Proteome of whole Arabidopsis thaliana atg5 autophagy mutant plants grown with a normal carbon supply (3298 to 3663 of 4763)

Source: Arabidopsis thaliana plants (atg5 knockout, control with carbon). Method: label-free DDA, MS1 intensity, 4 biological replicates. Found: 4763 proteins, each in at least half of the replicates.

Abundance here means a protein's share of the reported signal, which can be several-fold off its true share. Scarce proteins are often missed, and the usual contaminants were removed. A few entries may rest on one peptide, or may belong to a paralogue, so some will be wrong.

3298. Ribonucleoside-diphosphate reductase small chain C (TSO2)  5.5 ppm
3299. Nudix hydrolase 15, mitochondrial (NUDT15)  5.4 ppm
3300. Probable inactive receptor kinase RLK902 (RLK902)  5.4 ppm
3301. At5g38020 (At5g38020)  5.4 ppm
3302. Pentatricopeptide repeat-containing protein At4g31850, chloroplastic (PGR3)  5.4 ppm
3303. 3'-5' exonuclease domain-containing protein / K homology domain-containing protein / KH domain-containing protein (At2g25910)  5.4 ppm
3304. spliceosome-associated protein 130 a, Arabidopsis thaliana spliceosome-associated protein 130 a (AT3G55200.1)  5.4 ppm
3305. Putative WEB family protein At4g17210 (At4g17210)  5.4 ppm
3306. Initiation factor 4F subunit (DUF1350) (At3g43540)  5.4 ppm
3307. Adenylate kinase 1, chloroplastic (ADK)  5.4 ppm
3308. Geranylgeranyl transferase type-2 subunit beta 1 (RGTB1)  5.4 ppm
3309. Elongation factor P (EF-P) family protein (At4g26310)  5.4 ppm
3310. Serine/threonine-protein kinase 52 (CBC2)  5.3 ppm
3311. At1g01640 (At3g01790)  5.3 ppm
3312. Adenylyl cyclase (At4g15640)  5.3 ppm
3313. (thale cress) hypothetical protein (At1g73940)  5.3 ppm
3314. secreted aspartic protease 1 (AT1G03230.1)  5.3 ppm
3315. Ubiquitin carboxyl-terminal hydrolase 4 (UBP4)  5.3 ppm
3316. Mitogen-activated protein kinase 8 (MPK8)  5.3 ppm
3317. PhotoSystem B protein 33, Light-harvesting-like 8 (At1g71500)  5.3 ppm
3318. Sucrose transport protein SUC1 (SUC1)  5.3 ppm
3319. Histone deacetylase 19 (HDA19)  5.3 ppm
3320. Uncharacterized protein (At1g06510)  5.3 ppm
3321. ADP-ribosylation factor GTPase-activating protein AGD7 (AGD7)  5.3 ppm
3322. Transcription factor bHLH125 (BHLH125)  5.3 ppm
3323. Acireductone dioxygenase 2 (ARD2)  5.3 ppm
3324. AT3g02420/F16B3_5 (At3g02420)  5.3 ppm
3325. Ubiquitin-conjugating enzyme E2 35 (UBC35)  5.3 ppm
3326. SKU5 similar 17 (AT5G66920.1)  5.3 ppm
3327. (S)-ureidoglycine aminohydrolase (UGLYAH)  5.3 ppm
3328. Probable 2-carboxy-D-arabinitol-1-phosphatase (At5g22620)  5.2 ppm
3329. 26S proteasome regulatory subunit 6A homolog B (RPT5B)  5.2 ppm
3330. Cyclin delta-3 (At2g23370)  5.2 ppm
3331. PRA1 family protein B1 (PRA1B1)  5.2 ppm
3332. UDP-glycosyltransferase 73B3 (UGT73B3)  5.2 ppm
3333. Biotin--protein ligase 1, chloroplastic (HCS1)  5.2 ppm
3334. Probable carboxylesterase 2 (CXE2)  5.2 ppm
3335. Eukaryotic translation initiation factor NCBP (NCBP)  5.2 ppm
3336. biotin/lipoyl attachment domain containing 3, BCCP-Like Protein 2 (AT3G15690.2)  5.2 ppm
3337. Remorin (DBP)  5.2 ppm
3338. Probable NADH dehydrogenase [ubiquinone] 1 alpha subcomplex subunit 12 (At3g03100)  5.2 ppm
3339. Nuclear pore complex protein NUP58 (NUP58)  5.2 ppm
3340. Dirigent protein 13 (DIR13)  5.2 ppm
3341. Histone deacetylase HDT2 (HDT2)  5.2 ppm
3342. DNA gyrase subunit B, mitochondrial (GYRBM)  5.2 ppm
3343. Dynamin-related protein 3B (DRP3B)  5.1 ppm
3344. Two-on-two hemoglobin-3 (GLB3)  5.1 ppm
3345. Probable pectinesterase/pectinesterase inhibitor 17 (PME17)  5.1 ppm
3346. tRNA-dihydrouridine(47) synthase [NAD(P)(+)]-like (At4g38890)  5.1 ppm
3347. Ras-related protein RABD1 (RABD1)  5.1 ppm
3348. Uncharacterized protein (At4g15790)  5.1 ppm
3349. Peroxidase 39 (PER39)  5.1 ppm
3350. Cysteine and histidine-rich domain-containing protein RAR1 (RAR1)  5.1 ppm
3351. S5 DRBM domain-containing protein (At1g64880)  5.1 ppm
3352. Pulmonary surfactant-associated protein B (At5g01800)  5.1 ppm
3353. Inosine-5'-monophosphate dehydrogenase 1 (IMPDH)  5 ppm
3354. N-(5'-phosphoribosyl)anthranilate isomerase 1, chloroplastic (PAI1)  5 ppm
3355. AT5G64420.1  5 ppm
3356. Small ribosomal subunit protein mS86 (RBG6)  5 ppm
3357. Intermediate cleaving peptidase 55, mitochondrial (ICP55)  5 ppm
3358. Ataxin-3 homolog (At3g54130)  5 ppm
3359. AT5G50530.1  5 ppm
3360. RAN GTPase-activating protein 2 (RANGAP2)  5 ppm
3361. Protein KTI12 homolog (KTI12)  5 ppm
3362. Pentatricopeptide repeat (PPR) superfamily protein (At1g28000)  5 ppm
3363. Ras-related protein RABA5d (RABA5D)  5 ppm
3364. Glycerophosphodiester phosphodiesterase GDPD2 (GDPD2)  5 ppm
3365. BAHD acyltransferase BIA1 (BIA1)  4.9 ppm
3366. At2g32600/T26B15.16 (At2g32600)  4.9 ppm
3367. Ethanolamine-phosphate cytidylyltransferase (PECT1)  4.9 ppm
3368. Fasciclin-like arabinogalactan protein 17 (FLA17)  4.9 ppm
3369. (thale cress) hypothetical protein (At2g35605)  4.9 ppm
3370. Stromal cell-derived factor 2-like protein (SDF2)  4.9 ppm
3371. Protein decapping 5 (DCP5)  4.9 ppm
3372. At5g10460 (At5g10460)  4.9 ppm
3373. cytochrome P450, family 705, subfamily A, polypeptide 9 (At2g27010)  4.9 ppm
3374. 5'-adenylylsulfate reductase 1, chloroplastic (APR1)  4.9 ppm
3375. Small ribosomal subunit protein mS29 (At1g16870)  4.9 ppm
3376. RING-box protein 1a (RBX1A)  4.9 ppm
3377. Ribosomal protein L12/ ATP-dependent Clp protease adaptor protein ClpS family protein (At3g06040)  4.8 ppm
3378. Small ribosomal subunit protein mS75 (GCD1)  4.8 ppm
3379. NADH-ubiquinone oxidoreductase chain 1 (ND1)  4.8 ppm
3380. PP2A regulatory subunit TAP46 (TAP46)  4.8 ppm
3381. At5g38890 (At5g38890)  4.8 ppm
3382. WAS/WASL-interacting family protein (At1g55160)  4.8 ppm
3383. Tetraspanin-8 (TET8)  4.8 ppm
3384. Small ribosomal subunit protein uS5w (RPS2D)  4.8 ppm
3385. Hypersensitive-induced response protein 2 (HIR2)  4.8 ppm
3386. SEC12-like protein 2 (STL2P)  4.8 ppm
3387. Folate synthesis bifunctional protein, mitochondrial (MitHPPK/DHPS)  4.8 ppm
3388. Abscisic-aldehyde oxidase (AAO3)  4.8 ppm
3389. BSD domain-containing protein (At1g26300)  4.8 ppm
3390. AT5G53820.1  4.8 ppm
3391. Low-temperature-induced 78 kDa protein (RD29A)  4.8 ppm
3392. Frataxin, mitochondrial (FH)  4.8 ppm
3393. Nuclear protein-like (At5g64270)  4.8 ppm
3394. Transducin/WD40 repeat-like superfamily protein (At4g18905)  4.8 ppm
3395. Ribulose-phosphate 3-epimerase (At3g01850)  4.8 ppm
3396. Glucan endo-1,3-beta-glucosidase 10 (At5g42100)  4.7 ppm
3397. GDSL esterase/lipase LTL1 (LTL1)  4.7 ppm
3398. Protein FREE1 (FREE1)  4.7 ppm
3399. Mitochondrial import inner membrane translocase subunit TIM17-2 (TIM17-2)  4.7 ppm
3400. Calcineurin b subunit (Protein phosphatase 2b regulatory subunit)-like protein (At3g18430)  4.7 ppm
3401. Probable pectin methylesterase CGR2 (CGR2)  4.7 ppm
3402. HIKESHI-like, HIKESHI-LIKE PROTEIN1 (At1g66080)  4.7 ppm
3403. WD repeat-containing protein VIP3 (VIP3)  4.7 ppm
3404. AT4G32605 protein (At4g32605)  4.7 ppm
3405. AT3G52500.1  4.7 ppm
3406. Kinesin-like protein KIN-14A (KIN14A)  4.7 ppm
3407. 187-kDa microtubule-associated protein AIR9 (AIR9)  4.7 ppm
3408. Thioredoxin H1 (TRX1)  4.7 ppm
3409. Cytochrome P450 71B23 (CYP71B23)  4.7 ppm
3410. (thale cress) hypothetical protein (At5g27820)  4.7 ppm
3411. Gamma-tubulin complex component 2 (GCP2)  4.7 ppm
3412. Cytochrome P450 84A1 (CYP84A1)  4.7 ppm
3413. Squalene synthase 1 (SQS1)  4.7 ppm
3414. Probable small nuclear ribonucleoprotein F (At4g30220)  4.7 ppm
3415. Flavonol 3-O-glucosyltransferase UGT71C1 (UGT71C1)  4.6 ppm
3416. GDP-mannose 4,6 dehydratase 1 (GMD1)  4.6 ppm
3417. Plant UBX domain-containing protein 13 (PUX13)  4.6 ppm
3418. 24-methylenesterol C-methyltransferase 3 (SMT3)  4.6 ppm
3419. Uncharacterized protein At2g32170 (At2g32170)  4.6 ppm
3420. PLAT domain-containing protein 1 (PLAT1)  4.6 ppm
3421. Alba DNA/RNA-binding protein (At3g07030)  4.6 ppm
3422. RNA pseudouridine synthase 7 (At5g51140)  4.6 ppm
3423. NADH dehydrogenase [ubiquinone] iron-sulfur protein 5-B (At3g62790)  4.6 ppm
3424. Cytoplasmic 60S subunit biogenesis factor REI1 homolog 1 (REIL1)  4.6 ppm
3425. Developmentally-regulated G-protein 3 (DRG3)  4.6 ppm
3426. ABC transporter I family member 21 (ABCI21)  4.6 ppm
3427. Uncharacterized protein At3g52155, chloroplastic (At3g52155)  4.6 ppm
3428. HYPOXIA RESPONSE UNKNOWN PROTEIN 26 (At3g10020)  4.5 ppm
3429. Sm-like protein LSM1B (LSM1B)  4.5 ppm
3430. Elongator complex protein 2 (ELP2)  4.5 ppm
3431. 3-beta hydroxysteroid dehydrogenase/isomerase domain-containing protein (At2g33630)  4.5 ppm
3432. bromodomain-containing protein 1 (At1g20670)  4.5 ppm
3433. CASP-like protein 1D1 (At4g15610)  4.5 ppm
3434. GDSL esterase/lipase At1g28650 (At1g28650)  4.5 ppm
3435. Glutamyl-tRNA reductase-binding protein, chloroplastic (GLUTRBP)  4.5 ppm
3436. Rho-N domain-containing protein 1, chloroplastic (RHON1)  4.5 ppm
3437. (thale cress) hypothetical protein (At5g53330)  4.5 ppm
3438. Plant UBX domain-containing protein 7 (PUX7)  4.5 ppm
3439. Cathepsin B-like protease 2 (CATHB2)  4.5 ppm
3440. ATP-dependent protease La (LON) domain protein (At1g75460)  4.5 ppm
3441. Gibberellin-regulated protein 4 (GASA4)  4.4 ppm
3442. Leucine-rich repeat extensin-like protein 4 (LRX4)  4.4 ppm
3443. Negative on TATA less2a (AT1G07705.2)  4.4 ppm
3444. Pumilio homolog 5 (APUM5)  4.4 ppm
3445. Transducin/WD40-2 Protien (At5g24710)  4.4 ppm
3446. Pathogenesis-related protein 1 (At4g33720)  4.4 ppm
3447. Prohibitin-4, mitochondrial (PHB4)  4.4 ppm
3448. Replication protein A 32 kDa subunit B (RPA2B)  4.4 ppm
3449. (thale cress) hypothetical protein (At5g12320)  4.4 ppm
3450. Putative calcium-transporting ATPase 11, plasma membrane-type (ACA11)  4.4 ppm
3451. Chaperonin-like RbcX protein 2, chloroplastic (RBCX2)  4.4 ppm
3452. Late embryogenesis abundant protein-related / LEA protein-like protein (At3g19430)  4.4 ppm
3453. Aldehyde dehydrogenase 22A1 (ALDH22A1)  4.4 ppm
3454. Ethylene-responsive transcription factor ERF084 (ERF084)  4.4 ppm
3455. Ras-related protein RABE1c (RABE1C)  4.4 ppm
3456. CCR4-NOT transcription complex subunit 11 (At5g18420)  4.4 ppm
3457. AT5G08050.1  4.4 ppm
3458. Elongator complex protein 1 (ELP1)  4.4 ppm
3459. BAG family molecular chaperone regulator 4 (BAG4)  4.3 ppm
3460. Histidine-containing phosphotransfer protein 3 (AHP3)  4.3 ppm
3461. Phytyl ester synthase 1, chloroplastic (PES1)  4.3 ppm
3462. Thioredoxin superfamily protein (At5g65840)  4.3 ppm
3463. Uncharacterized protein At4g09620 (At4g09620)  4.3 ppm
3464. Violaxanthin de-epoxidase, chloroplastic (VDE1)  4.3 ppm
3465. Small ribosomal subunit protein uS2y (RPSaB)  4.3 ppm
3466. Isoamylase 1, chloroplastic (ISA1)  4.3 ppm
3467. Pentatricopeptide repeat-containing protein At1g15480, mitochondrial (At1g15480)  4.3 ppm
3468. HotDog ACOT-type domain-containing protein (At5g48370)  4.3 ppm
3469. Membrane magnesium transporter (At5g03345)  4.3 ppm
3470. Aldehyde dehydrogenase family 3 member H1 (ALDH3H1)  4.3 ppm
3471. Serine/threonine-protein phosphatase 2A activator (At4g08960)  4.3 ppm
3472. Uncharacterized protein At4g39820 (At4g39820)  4.2 ppm
3473. Probable 3'(2'),5'-bisphosphate nucleotidase 3 (SAL3)  4.2 ppm
3474. Haloacid dehalogenase-like hydrolase domain-containing protein Sgpp (SGPP)  4.2 ppm
3475. Phytochromobilin:ferredoxin oxidoreductase, chloroplastic (HY2)  4.2 ppm
3476. NADPH--cytochrome P450 reductase 2 (ATR2)  4.2 ppm
3477. Serine/threonine-protein phosphatase PP1 isozyme 5 (TOPP5)  4.2 ppm
3478. SNF1-related protein kinase regulatory subunit beta-2 (KINB2)  4.2 ppm
3479. Tropinone reductase homolog At2g29330 (TRI)  4.2 ppm
3480. GDSL esterase/lipase At5g14450 (At5g14450)  4.2 ppm
3481. Oxidoreductase (AT2G46890)  4.2 ppm
3482. MA3 DOMAIN-CONTAINING TRANSLATION REGULATORY FACTOR 1 (MRF1)  4.2 ppm
3483. AT5g01210/F7J8_190 (At5g01210)  4.2 ppm
3484. Uncharacterized protein At5g23110 (At5g23110)  4.2 ppm
3485. Reticulon-like protein B4 (RTNLB4)  4.2 ppm
3486. Rac-like GTP-binding protein ARAC3 (ARAC3)  4.2 ppm
3487. HXXXD-type acyl-transferase family protein (At3g50270)  4.2 ppm
3488. Light-harvesting complex-like protein 3 isotype 1, chloroplastic (LIL3.1)  4.2 ppm
3489. Tetratricopeptide repeat (TPR)-like superfamily protein (At5g02590)  4.2 ppm
3490. Mitochondrial intermembrane space import and assembly protein 40 homolog (MIA40)  4.1 ppm
3491. (thale cress) hypothetical protein (At3g18295)  4.1 ppm
3492. Purple acid phosphatase 4 (PAP4)  4.1 ppm
3493. Small ribosomal subunit protein mS80 (rPPR6) (At3g02650)  4.1 ppm
3494. unknown protein (AT3G58676.1)  4.1 ppm
3495. Mitochondrial ATP-independent inner membrane protease subunit 2 (IMP1B)  4.1 ppm
3496. CDGSH iron-sulfur domain-containing protein NEET (NEET)  4.1 ppm
3497. Serine/threonine-protein phosphatase PP1 isozyme 1 (TOPP1)  4.1 ppm
3498. Urease (URE)  4.1 ppm
3499. CTP synthase 3 (AT4G02120.2)  4.1 ppm
3500. tRNA pseudouridine synthase (At3g06950)  4.1 ppm
3501. UDP-glycosyltransferase 76C1 (UGT76C1)  4.1 ppm
3502. Protein ecdysoneless homolog (At5g65490)  4.1 ppm
3503. DEAD/DEAH-box helicase domain-containing protein (At2g28600)  4.1 ppm
3504. Polyadenylate-binding protein RBP47B (RBP47B)  4.1 ppm
3505. Calmodulin-binding protein 60 B (CBP60B)  4.1 ppm
3506. Glycerol-3-phosphate 2-O-acyltransferase 4 (GPAT4)  4.1 ppm
3507. Small ribosomal subunit protein uS7m (RPS7)  4.1 ppm
3508. AT3G11070.1  4 ppm
3509. Small ribosomal subunit protein mS33 (At5g44710)  4 ppm
3510. ARM repeat superfamily protein (At1g26170)  4 ppm
3511. AT5G42150.1  4 ppm
3512. Protein KINESIN LIGHT CHAIN-RELATED 1 (KLCR1)  4 ppm
3513. CREG-like beta-barrel domain-containing protein (At1g51560)  4 ppm
3514. Non-specific lipid transfer protein GPI-anchored 5 (LTPG5)  4 ppm
3515. Probable aquaporin TIP2-2 (TIP2-2)  4 ppm
3516. DNA-directed RNA polymerases II, IV and V subunit 10 (NRPB10)  3.9 ppm
3517. Mitochondrial import inner membrane translocase subunit TIM8 (TIM8)  3.9 ppm
3518. Signal peptidase complex subunit 2 (At2g39960)  3.9 ppm
3519. Ras-related protein RABA4a (RABA4A)  3.9 ppm
3520. Small nuclear ribonucleoprotein Sm D2 (At2g47640)  3.9 ppm
3521. TrmE-type G domain-containing protein (At1g78010)  3.9 ppm
3522. Oleoyl-acyl carrier protein thioesterase 1, chloroplastic (FATA)  3.9 ppm
3523. Thioredoxin-like protein CXXS1 (CXXS1)  3.9 ppm
3524. Putative peroxisomal acyl-coenzyme A oxidase 1.2 (ACX1.2)  3.9 ppm
3525. Beta-1,3-glucanase-like protein (At5g42720)  3.9 ppm
3526. Polyadenylate-binding protein-interacting protein 4 (CID4)  3.9 ppm
3527. Glutathione S-transferase U22 (GSTU22)  3.9 ppm
3528. Phosphoinositide phosphatase SAC6 (SAC6)  3.9 ppm
3529. Alpha,alpha-trehalose-phosphate synthase [UDP-forming] 5 (TPS5)  3.9 ppm
3530. Peroxidase 42 (PER42)  3.9 ppm
3531. Protein TIC 55, chloroplastic (TIC55)  3.9 ppm
3532. Large ribosomal subunit protein uL23m (At4g39880)  3.9 ppm
3533. SIT4 phosphatase-associated family protein (At2g28360)  3.9 ppm
3534. Cysteine protease ATG4b (ATG4B)  3.8 ppm
3535. Very-long-chain (3R)-3-hydroxyacyl-CoA dehydratase PASTICCINO 2 (PAS2)  3.8 ppm
3536. Glucose-6-phosphate/phosphate translocator 2, chloroplastic (GPT2)  3.8 ppm
3537. Iron-sulfur assembly protein IscA-like 2, mitochondrial (At5g03905)  3.8 ppm
3538. Syntaxin-71 (SYP71)  3.8 ppm
3539. AT5G16280.1  3.8 ppm
3540. Vacuolar protein sorting-associated protein 53 A (VPS53)  3.8 ppm
3541. LisH and RanBPM domains containing protein (At1g06060)  3.8 ppm
3542. BSD domain-containing protein (At1g69030)  3.8 ppm
3543. Beta-galactosidase 9 (BGAL9)  3.8 ppm
3544. UDP-N-acetylglucosamine diphosphorylase 2 (GLCNAC1PUT2)  3.8 ppm
3545. D-3-phosphoglycerate dehydrogenase 3, chloroplastic (PGDH3)  3.8 ppm
3546. Galacturonokinase (GALAK)  3.8 ppm
3547. 4-hydroxy-tetrahydrodipicolinate reductase 2, chloroplastic (DAPB2)  3.8 ppm
3548. Calcium-transporting ATPase 4, endoplasmic reticulum-type (ECA4)  3.7 ppm
3549. Endoplasmic reticulum transmembrane protein (At1g48440)  3.7 ppm
3550. D-amino acid racemase1 (AT4G02850.1)  3.7 ppm
3551. 1,4-alpha-glucan-branching enzyme 2-1, chloroplastic/amyloplastic (SBE2.1)  3.7 ppm
3552. At1g42440/F7F22_7 (At1g42440)  3.7 ppm
3553. Gamma-glutamyl hydrolase 1 (GGH1)  3.7 ppm
3554. Lysophospholipid acyltransferase 2 (LPCAT2)  3.7 ppm
3555. Heat stress transcription factor A-1a (HSFA1A)  3.7 ppm
3556. Coronatine-insensitive protein 1 (COI1)  3.7 ppm
3557. Extradiol ring-cleavage dioxygenase (LIGB)  3.7 ppm
3558. Probable protein phosphatase 2C 26 (At2g30170)  3.7 ppm
3559. Conserved oligomeric Golgi complex subunit 1 (COG1)  3.7 ppm
3560. DEAD-box ATP-dependent RNA helicase 26 (RH26)  3.7 ppm
3561. Glycerol-3-phosphate dehydrogenase [NAD(+)] At3g07690, cytosolic (At3g07690)  3.7 ppm
3562. Lysine-specific demethylase JMJ25 (JMJ25)  3.7 ppm
3563. Chloride channel protein CLC-a (CLC-A)  3.7 ppm
3564. Probable desiccation-related protein LEA14 (LEA14)  3.7 ppm
3565. U4/U6 small nuclear ribonucleoprotein PRP4-like protein (LIS)  3.7 ppm
3566. Putative fucosyltransferase 10 (FUT10)  3.7 ppm
3567. La-related protein 1C (LARP1C)  3.6 ppm
3568. Cytochrome P450 71B2 (CYP71B2)  3.6 ppm
3569. Acireductone dioxygenase 4 (ARD4)  3.6 ppm
3570. Pectin acetylesterase 3 (PAE3)  3.6 ppm
3571. Long chain acyl-CoA synthetase 1 (LACS1)  3.6 ppm
3572. Tubulin-folding cofactor C (TFCC)  3.6 ppm
3573. GDSL esterase/lipase At3g05180 (At3g05180)  3.6 ppm
3574. Calcium-dependent protein kinase 9 (CPK9)  3.6 ppm
3575. Programmed cell death protein 2 C-terminal domain-containing protein (At5g64830)  3.6 ppm
3576. Protein CHAPERONE-LIKE PROTEIN OF POR1, chloroplastic (CPP1)  3.6 ppm
3577. Ras-related protein RABA2a (RABA2A)  3.6 ppm
3578. Probable carboxylesterase 7 (CXE7)  3.6 ppm
3579. DDB1- and CUL4-associated factor homolog 1 (DCAF1)  3.6 ppm
3580. Translation initiation factor IF-1, chloroplastic (At4g11175)  3.6 ppm
3581. Beta-D-glucopyranosyl abscisate beta-glucosidase (BGLU18)  3.6 ppm
3582. Auxin-binding protein 1 (ERABP1)  3.6 ppm
3583. Zinc finger (C2H2 type) family protein (At4g12240)  3.6 ppm
3584. ER lumen protein retaining receptor family protein (At4g38790)  3.6 ppm
3585. Chorismate mutase 1, chloroplastic (CM1)  3.5 ppm
3586. Cleavage and polyadenylation specificity factor subunit 1 (CPSF160)  3.5 ppm
3587. Protein FLOWERING LOCUS D (FLD)  3.5 ppm
3588. Probable protein phosphatase 2C 22 (At2g25620)  3.5 ppm
3589. Small acidic-like protein (At3g02220)  3.5 ppm
3590. Pyridoxal phosphate homeostasis protein (At4g26860)  3.5 ppm
3591. Signal peptidase complex catalytic subunit SEC11 (At1g52600)  3.5 ppm
3592. Expressed protein (At2g26340)  3.5 ppm
3593. Alkaline ceramidase (ACER)  3.5 ppm
3594. L-gulonolactone oxidase 2 (GULLO2)  3.5 ppm
3595. RING-type E3 ubiquitin transferase (At1g52780)  3.5 ppm
3596. Outer envelope protein 61 (OEP61)  3.4 ppm
3597. Cell division cycle 5-like protein (CDC5)  3.4 ppm
3598. Xyloglucan endotransglucosylase/hydrolase protein 15 (XTH15)  3.4 ppm
3599. Protein arginine methyltransferase NDUFAF7 (At3g28700)  3.4 ppm
3600. Probable inactive receptor kinase At5g16590 (At5g16590)  3.4 ppm
3601. HIPL2 protein (HIPL2)  3.4 ppm
3602. 3-ketoacyl-CoA synthase 6 (CUT1)  3.4 ppm
3603. Glutamine synthetase cytosolic isozyme 1-5 (GLN1-5)  3.4 ppm
3604. 1,4-alpha-glucan-branching enzyme 3, chloroplastic/amyloplastic (SBE3)  3.4 ppm
3605. Clavaminate synthase-like protein At3g21360 (At3g21360)  3.4 ppm
3606. tRNA (guanine(37)-N(1))-methyltransferase 1 (At3g56120)  3.4 ppm
3607. Thiohydroximate-O-sulfate sulfur/sulfate-lyase (nitrile-forming) NSP4 (NSP4)  3.4 ppm
3608. Uncharacterized protein At4g03200 (At4g03200)  3.4 ppm
3609. Probable inactive purple acid phosphatase 29 (PAP29)  3.4 ppm
3610. Secretory carrier-associated membrane protein 4 (SCAMP4)  3.4 ppm
3611. Nitrilase 2 (NIT2)  3.4 ppm
3612. Pentatricopeptide repeat-containing protein At3g53700, chloroplastic (MEE40)  3.4 ppm
3613. Protein ORANGE, chloroplastic (OR)  3.4 ppm
3614. Ubiquitin-like domain-containing CTD phosphatase (At4g06599)  3.4 ppm
3615. Beta-glucosidase 8 (BGLU8)  3.4 ppm
3616. Short-chain dehydrogenase/reductase 2b (SDR2b)  3.4 ppm
3617. Allyl alcohol dehydrogenase-like protein (At3g59840)  3.3 ppm
3618. F-Box/DUF295 Brassiceae-specific 2 (AT1G27540.1)  3.3 ppm
3619. Thioredoxin-like fold domain-containing protein MRL7L, chloroplastic (MRL7L)  3.3 ppm
3620. AT5g42220/K5J14_2 (At5g42220)  3.3 ppm
3621. Accelerated cell death 11 (ACD11)  3.3 ppm
3622. Callose synthase 12 (CALS12)  3.3 ppm
3623. Uncharacterized protein (At1g15230)  3.3 ppm
3624. SUMO activating enzyme 1B, ARABIDOPSIS THALIANA SUMO ACTIVATING ENZYME 1B (At5g50680)  3.3 ppm
3625. Cytochrome b561 and DOMON domain-containing protein At3g25290 (At3g25290)  3.3 ppm
3626. Isopentenyl phosphate kinase (IPK)  3.3 ppm
3627. Cytosolic sulfotransferase 11 (SOT11)  3.3 ppm
3628. GDSL esterase/lipase At5g45950 (At5g45950)  3.3 ppm
3629. Tetraspanin-18 (TOM2AH2)  3.3 ppm
3630. Cytochrome B5-like protein (CB5LP)  3.3 ppm
3631. Putative BPI/LBP family protein At1g04970 (At1g04970)  3.3 ppm
3632. SKP1-like protein 4 (ASK4)  3.3 ppm
3633. Early nodulin-like protein 8 (ENODL8)  3.3 ppm
3634. KDEL-tailed cysteine endopeptidase CEP2 (CEP2)  3.3 ppm
3635. 3-methyl-2-oxobutanoate hydroxymethyltransferase 1, mitochondrial (KPHMT1)  3.3 ppm
3636. IAA-amino acid hydrolase ILR1-like 2 (ILL2)  3.3 ppm
3637. Alpha-glucosidase 2 (GCS2)  3.3 ppm
3638. UPF0603 protein At1g54780, chloroplastic (At1g54780)  3.2 ppm
3639. At1g04800 (At1g04800)  3.2 ppm
3640. Probable sucrose-phosphatase 3a (SPP3A)  3.2 ppm
3641. 7-dehydrocholesterol reductase (DWF5)  3.2 ppm
3642. R3H domain protein (At1g03250)  3.2 ppm
3643. AT5G35430.1  3.2 ppm
3644. Diacylglycerol kinase 2 (DGK2)  3.2 ppm
3645. AT5G54870.1  3.2 ppm
3646. Glutaredoxin-C5, chloroplastic (GRXC5)  3.2 ppm
3647. Sister chromatid cohesion protein PDS5 homolog A (PDS5A)  3.2 ppm
3648. Aquaporin PIP2-3 (PIP2-3)  3.2 ppm
3649. Protein LUTEIN DEFICIENT 5, chloroplastic (CYP97A3)  3.2 ppm
3650. Probable choline kinase 2 (At1g74320)  3.2 ppm
3651. Small acidic protein 1 (SMAP1)  3.2 ppm
3652. Probable sucrose-phosphate synthase 2 (SPS2)  3.2 ppm
3653. Serine carboxypeptidase-like 34 (SCPL34)  3.2 ppm
3654. Nudix hydrolase 20, chloroplastic (NUDT20)  3.2 ppm
3655. Solanesyl diphosphate synthase 3, chloroplastic/mitochondrial (SPS3)  3.2 ppm
3656. Aspartyl protease family protein 2 (APF2)  3.2 ppm
3657. Uncharacterized protein At1g07990 (At1g07990)  3.2 ppm
3658. Protein disulfide-isomerase LQY1, chloroplastic (LQY1)  3.1 ppm
3659. REDUCED POLLEN NUMBER 1, REDUCED POLLEN NUMBER (AT1G25260.1)  3.1 ppm
3660. Large ribosomal subunit protein bL28m (At4g31460)  3.1 ppm
3661. Adenine nucleotide transporter BT1, chloroplastic/mitochondrial (BT1)  3.1 ppm
3662. Uncharacterized protein At2g23090 (At2g23090)  3.1 ppm
3663. eukaryotic translation initiation factor 3B-2, EUKARYOTIC TRANSLATION INITIATION FACTOR 3B (AT5G25780.1)  3.1 ppm